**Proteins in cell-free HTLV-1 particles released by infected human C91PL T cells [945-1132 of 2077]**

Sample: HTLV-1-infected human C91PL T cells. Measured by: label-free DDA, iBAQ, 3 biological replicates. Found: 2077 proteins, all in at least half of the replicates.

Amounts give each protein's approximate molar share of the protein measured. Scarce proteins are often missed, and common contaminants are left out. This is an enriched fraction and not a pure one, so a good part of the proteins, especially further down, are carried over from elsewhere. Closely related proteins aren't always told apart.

| rank | gene | accession | protein | organism | abundance (ppm) | found in |
| --- | --- | --- | --- | --- | --- | --- |
| 945 | PSMD14 | O00487 | 26S proteasome non-ATPase regulatory subunit 14 | Homo sapiens | 60 | 3/3 |
| 946 | CSE1L | P55060 | Exportin-2 | Homo sapiens | 60 | 3/3 |
| 947 | BLVRB | P30043 | Flavin reductase (NADPH) | Homo sapiens | 60 | 3/3 |
| 948 | PTTG1IP | P53801 | Pituitary tumor-transforming gene 1 protein-interacting protein | Homo sapiens | 60 | 2/3 |
| 949 | STX12 | Q86Y82 | Syntaxin-12 | Homo sapiens | 60 | 3/3 |
| 950 | ABHD17B | Q5VST6 | Alpha/beta hydrolase domain-containing protein 17B | Homo sapiens | 60 | 3/3 |
| 951 | RO60 | P10155 | RNA-binding protein RO60 | Homo sapiens | 60 | 3/3 |
| 952 | NIT2 | Q9NQR4 | Omega-amidase NIT2 | Homo sapiens | 59 | 3/3 |
| 953 | CHP1 | Q99653 | Calcineurin B homologous protein 1 | Homo sapiens | 59 | 3/3 |
| 954 | PPP5C | P53041 | Serine/threonine-protein phosphatase 5 | Homo sapiens | 59 | 3/3 |
| 955 | TRPV2 | Q9Y5S1 | Transient receptor potential cation channel subfamily V member 2 | Homo sapiens | 59 | 3/3 |
| 956 | DPP3 | Q9NY33 | Dipeptidyl peptidase 3 | Homo sapiens | 59 | 3/3 |
| 957 | SARS1 | P49591 | Serine--tRNA ligase, cytoplasmic | Homo sapiens | 59 | 3/3 |
| 958 | IARS1 | P41252 | Isoleucine--tRNA ligase, cytoplasmic | Homo sapiens | 59 | 3/3 |
| 959 | ADSL | P30566 | Adenylosuccinate lyase | Homo sapiens | 59 | 3/3 |
| 960 | STX6 | O43752 | Syntaxin-6 | Homo sapiens | 59 | 2/3 |
| 961 | PTPA | Q15257 | Serine/threonine-protein phosphatase 2A activator | Homo sapiens | 59 | 3/3 |
| 962 | DIABLO | Q9NR28 | Diablo IAP-binding mitochondrial protein | Homo sapiens | 58 | 2/3 |
| 963 | LMAN1 | P49257 | Protein ERGIC-53 | Homo sapiens | 58 | 3/3 |
| 964 | KDELR1 | P24390 | ER lumen protein-retaining receptor 1 | Homo sapiens | 58 | 3/3 |
| 965 | VASP | P50552 | Vasodilator-stimulated phosphoprotein | Homo sapiens | 58 | 3/3 |
| 966 | ELMO1 | Q92556 | Engulfment and cell motility protein 1 | Homo sapiens | 58 | 3/3 |
| 967 | USP5 | P45974 | Ubiquitin carboxyl-terminal hydrolase 5 | Homo sapiens | 58 | 3/3 |
| 968 | VBP1 | P61758 | Prefoldin subunit 3 | Homo sapiens | 58 | 3/3 |
| 969 | GPM6A | P51674 | Neuronal membrane glycoprotein M6-a | Homo sapiens | 58 | 3/3 |
| 970 | HPD | P32754 | 4-hydroxyphenylpyruvate dioxygenase | Homo sapiens | 58 | 3/3 |
| 971 | ACTR1A | P61163 | Alpha-centractin | Homo sapiens | 58 | 3/3 |
| 972 | NAMPT | P43490 | Nicotinamide phosphoribosyltransferase | Homo sapiens | 58 | 3/3 |
| 973 | ALOX5AP | P20292 | Arachidonate 5-lipoxygenase-activating protein | Homo sapiens | 58 | 2/3 |
| 974 | EXT2 | Q93063 | Exostosin-2 | Homo sapiens | 58 | 3/3 |
| 975 | DDX6 | P26196 | Probable ATP-dependent RNA helicase DDX6 | Homo sapiens | 58 | 3/3 |
| 976 | NUP107 | P57740 | Nuclear pore complex protein Nup107 | Homo sapiens | 57 | 3/3 |
| 977 | KIRREL2 | Q6UWL6 | Kin of IRRE-like protein 2 | Homo sapiens | 57 | 3/3 |
| 978 | ZBTB7A | O95365 | Zinc finger and BTB domain-containing protein 7A | Homo sapiens | 57 | 3/3 |
| 979 | TOP1 | P11387 | DNA topoisomerase 1 | Homo sapiens | 57 | 3/3 |
| 980 | MYO1C | O00159 | Unconventional myosin-Ic | Homo sapiens | 57 | 3/3 |
| 981 | H2AZ2/H2AZ1 | Q71UI9 | Histone H2A.V | Homo sapiens | 56 | 2/3 |
| 982 | PPP1CB | P62140 | Serine/threonine-protein phosphatase PP1-beta catalytic subunit | Homo sapiens | 56 | 3/3 |
| 983 | LMNB1 | P20700 | Lamin-B1 | Homo sapiens | 56 | 3/3 |
| 984 | RTRAF | Q9Y224 | RNA transcription, translation and transport factor protein | Homo sapiens | 56 | 2/3 |
| 985 | SND1 | Q7KZF4 | Staphylococcal nuclease domain-containing protein 1 | Homo sapiens | 56 | 3/3 |
| 986 | CARM1 | Q86X55 | Histone-arginine methyltransferase CARM1 | Homo sapiens | 55 | 3/3 |
| 987 | TGFB1 | P01137 | Transforming growth factor beta-1 proprotein | Homo sapiens | 55 | 3/3 |
| 988 | CLTB | P09497 | Clathrin light chain B | Homo sapiens | 55 | 3/3 |
| 989 | COL9A1 | P20849 | Collagen alpha-1(IX) chain | Homo sapiens | 55 | 3/3 |
| 990 | PGLS | O95336 | 6-phosphogluconolactonase | Homo sapiens | 55 | 3/3 |
| 991 | XRCC5 | P13010 | X-ray repair cross-complementing protein 5 | Homo sapiens | 55 | 3/3 |
| 992 | FLVCR1 | Q9Y5Y0 | Choline/ethanolamine transporter FLVCR1 | Homo sapiens | 55 | 3/3 |
| 993 | ACHE | P22303 | Acetylcholinesterase | Homo sapiens | 54 | 3/3 |
| 994 | RTCB | Q9Y3I0 | RNA-splicing ligase RtcB homolog | Homo sapiens | 54 | 3/3 |
| 995 | PDCD10 | Q9BUL8 | Programmed cell death protein 10 | Homo sapiens | 54 | 3/3 |
| 996 | NDUFB4 | O95168 | NADH dehydrogenase [ubiquinone] 1 beta subcomplex subunit 4 | Homo sapiens | 54 | 2/3 |
| 997 | AIFM1 | O95831 | Apoptosis-inducing factor 1, mitochondrial | Homo sapiens | 54 | 3/3 |
| 998 | PSPC1 | Q8WXF1 | Paraspeckle component 1 | Homo sapiens | 54 | 3/3 |
| 999 | TRIM28 | Q13263 | Transcription intermediary factor 1-beta | Homo sapiens | 54 | 3/3 |
| 1000 | TM9SF4 | Q92544 | Transmembrane 9 superfamily member 4 | Homo sapiens | 54 | 3/3 |
| 1001 | NONO | Q15233 | Non-POU domain-containing octamer-binding protein | Homo sapiens | 54 | 3/3 |
| 1002 | PEPD | P12955 | Xaa-Pro dipeptidase | Homo sapiens | 54 | 3/3 |
| 1003 | ATP6V0D1 | P61421 | V-type proton ATPase subunit d 1 | Homo sapiens | 54 | 2/3 |
| 1004 | NRBP1 | Q9UHY1 | Nuclear receptor-binding protein | Homo sapiens | 53 | 2/3 |
| 1005 | SPNS1 | Q9H2V7 | Protein spinster homolog 1 | Homo sapiens | 53 | 3/3 |
| 1006 | SEC22B | O75396 | Vesicle-trafficking protein SEC22b | Homo sapiens | 53 | 2/3 |
| 1007 | COPB1 | P53618 | Coatomer subunit beta | Homo sapiens | 53 | 3/3 |
| 1008 | MAT2B | Q9NZL9 | Methionine adenosyltransferase 2 subunit beta | Homo sapiens | 53 | 3/3 |
| 1009 | COL6A3 | P12111 | Collagen alpha-3(VI) chain | Homo sapiens | 53 | 3/3 |
| 1010 | SEPTIN9 | Q9UHD8 | Septin-9 | Homo sapiens | 53 | 3/3 |
| 1011 | SRM | P19623 | Spermidine synthase | Homo sapiens | 53 | 3/3 |
| 1012 | FH | P07954 | Fumarate hydratase, mitochondrial | Homo sapiens | 52 | 3/3 |
| 1013 | NLRX1 | Q86UT6 | NLR family member X1 | Homo sapiens | 52 | 2/3 |
| 1014 | UROD | P06132 | Uroporphyrinogen decarboxylase | Homo sapiens | 52 | 3/3 |
| 1015 | ADAM8 | P78325 | Disintegrin and metalloproteinase domain-containing protein 8 | Homo sapiens | 52 | 3/3 |
| 1016 | ACAA1 | P09110 | 3-ketoacyl-CoA thiolase, peroxisomal | Homo sapiens | 52 | 3/3 |
| 1017 | SPCS3 | P61009 | Signal peptidase complex subunit 3 | Homo sapiens | 52 | 3/3 |
| 1018 | TMED7/TICAM2 | Q9Y3B3 | Transmembrane emp24 domain-containing protein 7 | Homo sapiens | 51 | 3/3 |
| 1019 | SLC6A6 | P31641 | Sodium- and chloride-dependent taurine transporter | Homo sapiens | 51 | 3/3 |
| 1020 | UBE2M | P61081 | NEDD8-conjugating enzyme Ubc12 | Homo sapiens | 51 | 3/3 |
| 1021 | CDH2 | P19022 | Cadherin-2 | Homo sapiens | 51 | 3/3 |
| 1022 | ALDH18A1 | P54886 | Delta-1-pyrroline-5-carboxylate synthase | Homo sapiens | 51 | 2/3 |
| 1023 | ORAI1 | Q96D31 | Calcium release-activated calcium channel protein 1 | Homo sapiens | 51 | 2/3 |
| 1024 | STX2 | P32856 | Syntaxin-2 | Homo sapiens | 51 | 3/3 |
| 1025 | CSNK2B | P67870 | Casein kinase II subunit beta | Homo sapiens | 51 | 2/3 |
| 1026 | MEAK7 | Q6P9B6 | MTOR-associated protein MEAK7 | Homo sapiens | 50 | 3/3 |
| 1027 | EEF1B2 | P24534 | Elongation factor 1-beta | Homo sapiens | 50 | 3/3 |
| 1028 | AKR1C3/AKR1C1 | P42330 | Aldo-keto reductase family 1 member C3 | Homo sapiens | 50 | 3/3 |
| 1029 | EIF3F | O00303 | Eukaryotic translation initiation factor 3 subunit F | Homo sapiens | 50 | 3/3 |
| 1030 | PSPH | P78330 | Phosphoserine phosphatase | Homo sapiens | 50 | 3/3 |
| 1031 | LETM1 | O95202 | Mitochondrial proton/calcium exchanger protein | Homo sapiens | 50 | 3/3 |
| 1032 | WDR18 | Q9BV38 | WD repeat-containing protein 18 | Homo sapiens | 50 | 3/3 |
| 1033 | DERA | Q9Y315 | Deoxyribose-phosphate aldolase | Homo sapiens | 50 | 3/3 |
| 1034 | ASL | P04424 | Argininosuccinate lyase | Homo sapiens | 50 | 3/3 |
| 1035 | SERPINE2 | P07093 | Glia-derived nexin | Homo sapiens | 50 | 3/3 |
| 1036 | KPNA2 | P52292 | Importin subunit alpha-1 | Homo sapiens | 49 | 3/3 |
| 1037 | SPN | P16150 | Leukosialin | Homo sapiens | 49 | 3/3 |
| 1038 | MCTS1/MCTS2 | Q9ULC4 | Malignant T-cell-amplified sequence 1 | Homo sapiens | 49 | 3/3 |
| 1039 | PPIC | P45877 | Peptidyl-prolyl cis-trans isomerase C | Homo sapiens | 49 | 3/3 |
| 1040 | MRPL24 | Q96A35 | Large ribosomal subunit protein uL24m | Homo sapiens | 49 | 3/3 |
| 1041 | TOLLIP | Q9H0E2 | Toll-interacting protein | Homo sapiens | 48 | 3/3 |
| 1042 | MRPS26 | Q9BYN8 | Small ribosomal subunit protein mS26 | Homo sapiens | 48 | 3/3 |
| 1043 | ATL3 | Q6DD88 | Atlastin-3 | Homo sapiens | 48 | 3/3 |
| 1044 | TOR1A | O14656 | Torsin-1A | Homo sapiens | 48 | 2/3 |
| 1045 | SHMT1 | P34896 | Serine hydroxymethyltransferase, cytosolic | Homo sapiens | 48 | 3/3 |
| 1046 | ACTR1B | P42025 | Beta-centractin | Homo sapiens | 48 | 3/3 |
| 1047 | nef | P03404 | Protein Nef | Human immunodeficiency virus type 1 group M subtype B | 48 | 2/3 |
| 1048 | IDH1 | O75874 | Isocitrate dehydrogenase [NADP] cytoplasmic | Homo sapiens | 48 | 3/3 |
| 1049 | TAOK3 | Q9H2K8 | Serine/threonine-protein kinase TAO3 | Homo sapiens | 48 | 3/3 |
| 1050 | DBN1 | Q16643 | Drebrin | Homo sapiens | 48 | 3/3 |
| 1051 | ACSL3 | O95573 | Fatty acid CoA ligase Acsl3 | Homo sapiens | 48 | 3/3 |
| 1052 | PLAU | P00749 | Urokinase-type plasminogen activator | Homo sapiens | 47 | 3/3 |
| 1053 | STAT1 | P42224 | Signal transducer and activator of transcription 1-alpha/beta | Homo sapiens | 47 | 3/3 |
| 1054 | KARS1 | Q15046 | Lysine--tRNA ligase | Homo sapiens | 47 | 3/3 |
| 1055 | PCMT1 | P22061 | Protein-L-isoaspartate(D-aspartate) O-methyltransferase | Homo sapiens | 47 | 3/3 |
| 1056 | SAR1B | Q9Y6B6 | Small COPII coat GTPase SAR1B | Homo sapiens | 47 | 3/3 |
| 1057 | MASP1 | P48740 | Mannan-binding lectin serine protease 1 | Homo sapiens | 47 | 3/3 |
| 1058 | TGFBI | Q15582 | Transforming growth factor-beta-induced protein ig-h3 | Homo sapiens | 47 | 3/3 |
| 1059 | MAGOHB | Q96A72 | Protein mago nashi homolog 2 | Homo sapiens | 47 | 2/3 |
| 1060 | UAP1 | Q16222 | UDP-N-acetylhexosamine pyrophosphorylase | Homo sapiens | 47 | 3/3 |
| 1061 | CTSC | P53634 | Dipeptidyl peptidase 1 | Homo sapiens | 47 | 3/3 |
| 1062 | PSMD6 | Q15008 | 26S proteasome non-ATPase regulatory subunit 6 | Homo sapiens | 46 | 3/3 |
| 1063 | EIF2S3/EIF2S3B | P41091 | Eukaryotic translation initiation factor 2 subunit 3 | Homo sapiens | 46 | 3/3 |
| 1064 | RPA1 | P27694 | Replication protein A 70 kDa DNA-binding subunit | Homo sapiens | 46 | 3/3 |
| 1065 | IL1RAP | Q9NPH3 | Interleukin-1 receptor accessory protein | Homo sapiens | 46 | 3/3 |
| 1066 | LCAT | P04180 | Phosphatidylcholine-sterol acyltransferase | Homo sapiens | 46 | 3/3 |
| 1067 | EIF3L | Q9Y262 | Eukaryotic translation initiation factor 3 subunit L | Homo sapiens | 46 | 3/3 |
| 1068 | PAFAH1B2 | P68402 | Platelet-activating factor acetylhydrolase IB subunit alpha2 | Homo sapiens | 46 | 3/3 |
| 1069 | ARHGEF2 | Q92974 | Rho guanine nucleotide exchange factor 2 | Homo sapiens | 46 | 3/3 |
| 1070 | TXNL1 | O43396 | Thioredoxin-like protein 1 | Homo sapiens | 46 | 3/3 |
| 1071 | ABHD14B | Q96IU4 | Putative protein-lysine deacylase ABHD14B | Homo sapiens | 46 | 2/3 |
| 1072 | DLD | P09622 | Dihydrolipoyl dehydrogenase, mitochondrial | Homo sapiens | 46 | 3/3 |
| 1073 | HADHB | P55084 | Trifunctional enzyme subunit beta, mitochondrial | Homo sapiens | 46 | 3/3 |
| 1074 | PICALM | Q13492 | Phosphatidylinositol-binding clathrin assembly protein | Homo sapiens | 46 | 3/3 |
| 1075 | HNRNPA2B1 | P22626 | Heterogeneous nuclear ribonucleoproteins A2/B1 | Homo sapiens | 46 | 3/3 |
| 1076 | SPINT2 | O43291 | Kunitz-type protease inhibitor 2 | Homo sapiens | 46 | 2/3 |
| 1077 | SNRPD3 | P62318 | Small nuclear ribonucleoprotein Sm D3 | Homo sapiens | 45 | 2/3 |
| 1078 | SLC38A1 | Q9H2H9 | Sodium-coupled neutral amino acid symporter 1 | Homo sapiens | 45 | 3/3 |
| 1079 | NDRG1 | Q92597 | Protein NDRG1 | Homo sapiens | 45 | 3/3 |
| 1080 | SERPINH1 | P50454 | Serpin H1 | Homo sapiens | 45 | 3/3 |
| 1081 | COL6A2 | P12110 | Collagen alpha-2(VI) chain | Homo sapiens | 45 | 3/3 |
| 1082 | VPS13C | Q709C8 | Intermembrane lipid transfer protein VPS13C | Homo sapiens | 45 | 3/3 |
| 1083 | MRPL50 | Q8N5N7 | Large ribosomal subunit protein mL50 | Homo sapiens | 45 | 3/3 |
| 1084 | CHST9 | Q7L1S5 | Carbohydrate sulfotransferase 9 | Homo sapiens | 45 | 3/3 |
| 1085 | HSPBP1 | Q9NZL4 | Hsp70-binding protein 1 | Homo sapiens | 45 | 3/3 |
| 1086 | OXCT1 | P55809 | Succinyl-CoA:3-ketoacid coenzyme A transferase 1, mitochondrial | Homo sapiens | 45 | 3/3 |
| 1087 | NAPG | Q99747 | Gamma-soluble NSF attachment protein | Homo sapiens | 45 | 3/3 |
| 1088 | NOTCH1 | P46531 | Neurogenic locus notch homolog protein 1 | Homo sapiens | 45 | 3/3 |
| 1089 | MAPK1 | P28482 | Mitogen-activated protein kinase 1 | Homo sapiens | 44 | 3/3 |
| 1090 | DPP7 | Q9UHL4 | Dipeptidyl peptidase 2 | Homo sapiens | 44 | 3/3 |
| 1091 | PDXK | O00764 | Pyridoxal kinase | Homo sapiens | 44 | 3/3 |
| 1092 | PSMG1 | O95456 | Proteasome assembly chaperone 1 | Homo sapiens | 44 | 3/3 |
| 1093 | GNB4 | Q9HAV0 | Guanine nucleotide-binding protein subunit beta-4 | Homo sapiens | 44 | 3/3 |
| 1094 | CLTCL1 | P53675 | Clathrin heavy chain 2 | Homo sapiens | 44 | 3/3 |
| 1095 | SSR1 | P43307 | Translocon-associated protein subunit alpha | Homo sapiens | 44 | 2/3 |
| 1096 | TYMS | P04818 | Thymidylate synthase | Homo sapiens | 44 | 3/3 |
| 1097 | FARSA | Q9Y285 | Phenylalanine--tRNA ligase alpha subunit | Homo sapiens | 44 | 3/3 |
| 1098 | GANAB | Q14697 | Neutral alpha-glucosidase AB | Homo sapiens | 43 | 3/3 |
| 1099 | PSMB5 | P28074 | Proteasome subunit beta type-5 | Homo sapiens | 43 | 3/3 |
| 1100 | HDHD2 | Q9H0R4 | Haloacid dehalogenase-like hydrolase domain-containing protein 2 | Homo sapiens | 43 | 3/3 |
| 1101 | EGFR | P00533 | Epidermal growth factor receptor | Homo sapiens | 43 | 2/3 |
| 1102 | BCAS2 | O75934 | Pre-mRNA-splicing factor SPF27 | Homo sapiens | 43 | 3/3 |
| 1103 | TPM1 | P09493 | Tropomyosin alpha-1 chain | Homo sapiens | 43 | 2/3 |
| 1104 | SHPK | Q9UHJ6 | Sedoheptulokinase | Homo sapiens | 43 | 3/3 |
| 1105 | CDK1 | P06493 | Cyclin-dependent kinase 1 | Homo sapiens | 43 | 3/3 |
| 1106 | MRPL49 | Q13405 | Large ribosomal subunit protein mL49 | Homo sapiens | 43 | 2/3 |
| 1107 | SLC25A6 | P12236 | ADP/ATP translocase 3 | Homo sapiens | 43 | 3/3 |
| 1108 | DMBT1 | Q9UGM3 | Scavenger receptor cysteine-rich domain-containing protein DMBT1 | Homo sapiens | 42 | 3/3 |
| 1109 | GET3 | O43681 | ATPase GET3 | Homo sapiens | 42 | 3/3 |
| 1110 | MAPK14 | Q16539 | Mitogen-activated protein kinase 14 | Homo sapiens | 42 | 2/3 |
| 1111 | ANXA8L1/ANXA8 | Q5VT79 | Annexin A8-like protein 1 | Homo sapiens | 42 | 2/3 |
| 1112 | EIF6 | P56537 | Eukaryotic translation initiation factor 6 | Homo sapiens | 42 | 3/3 |
| 1113 | FLNB | O75369 | Filamin-B | Homo sapiens | 41 | 2/3 |
| 1114 | H3BN98 | H3BN98 | 40S ribosomal protein S15a | Homo sapiens | 41 | 3/3 |
| 1115 | VPS4A | Q9UN37 | Vacuolar protein sorting-associated protein 4A | Homo sapiens | 41 | 3/3 |
| 1116 | PTPRJ | Q12913 | Receptor-type tyrosine-protein phosphatase eta | Homo sapiens | 41 | 3/3 |
| 1117 | EFTUD2 | Q15029 | 116 kDa U5 small nuclear ribonucleoprotein component | Homo sapiens | 41 | 3/3 |
| 1118 | EIF3E | P60228 | Eukaryotic translation initiation factor 3 subunit E | Homo sapiens | 41 | 3/3 |
| 1119 | TMED5 | Q9Y3A6 | Transmembrane emp24 domain-containing protein 5 | Homo sapiens | 41 | 3/3 |
| 1120 | NCKAP1L | P55160 | Nck-associated protein 1-like | Homo sapiens | 41 | 3/3 |
| 1121 | SRSF7 | Q16629 | Serine/arginine-rich splicing factor 7 | Homo sapiens | 41 | 2/3 |
| 1122 | Tax | P03409 | Protein Tax-1 | Human T-cell leukemia virus 1 | 41 | 2/3 |
| 1123 | EIF3M | Q7L2H7 | Eukaryotic translation initiation factor 3 subunit M | Homo sapiens | 41 | 3/3 |
| 1124 | SKIC3 | Q6PGP7 | Superkiller complex protein 3 | Homo sapiens | 41 | 3/3 |
| 1125 | PSMC1 | P62191 | 26S proteasome regulatory subunit 4 | Homo sapiens | 41 | 3/3 |
| 1126 | CDH13 | P55290 | Cadherin-13 | Homo sapiens | 41 | 3/3 |
| 1127 | LANCL1 | O43813 | Glutathione S-transferase LANCL1 | Homo sapiens | 41 | 3/3 |
| 1128 | CD34 | P28906 | Hematopoietic progenitor cell antigen CD34 | Homo sapiens | 41 | 3/3 |
| 1129 | FHL1 | Q13642 | Four and a half LIM domains protein 1 | Homo sapiens | 41 | 2/3 |
| 1130 | HNRNPR | O43390 | Heterogeneous nuclear ribonucleoprotein R | Homo sapiens | 41 | 3/3 |
| 1131 | NPC1 | O15118 | NPC intracellular cholesterol transporter 1 | Homo sapiens | 41 | 3/3 |
| 1132 | IGF2R | P11717 | Cation-independent mannose-6-phosphate receptor | Homo sapiens | 41 | 3/3 |